**adk (Adenylate kinase), Bacteroides thetaiotaomicron [Q89ZJ0]**

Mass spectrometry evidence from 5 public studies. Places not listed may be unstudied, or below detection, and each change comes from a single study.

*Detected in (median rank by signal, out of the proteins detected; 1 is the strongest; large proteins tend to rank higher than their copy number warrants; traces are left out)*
• cultured cells (Bacteroides thetaiotaomicron with Agathobacter rectalis)	no. 110 of 2000 (1 study)
• cultured cells	no. 190 of 1900 (4 studies, 110 to 300)

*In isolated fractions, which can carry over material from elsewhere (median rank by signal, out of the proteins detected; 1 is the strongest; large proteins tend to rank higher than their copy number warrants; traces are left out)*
• cultured cells, membranes	no. 780 of 3200 (1 study)

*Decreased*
• egg-white protein vs glucose as sole carbon source, in Bacteroides thetaiotaomicron VPI-5482 cultures in minimal medium: 1.6x (n=3)
• mucin vs glucose as sole carbon source, in Bacteroides thetaiotaomicron VPI-5482 cultures in minimal medium: 1.5x (n=3)
• soy protein vs glucose as sole carbon source, in Bacteroides thetaiotaomicron VPI-5482 cultures in minimal medium: 1.7x (n=3)
• rokA (glucokinase) deletion vs wild type, in whole cells of Bacteroides thetaiotaomicron VPI-5482: 2x (n=5)
• rokA deletion in ppGpp0 background vs ppGpp0 alone, in whole cells of Bacteroides thetaiotaomicron VPI-5482: 1.8x (n=6)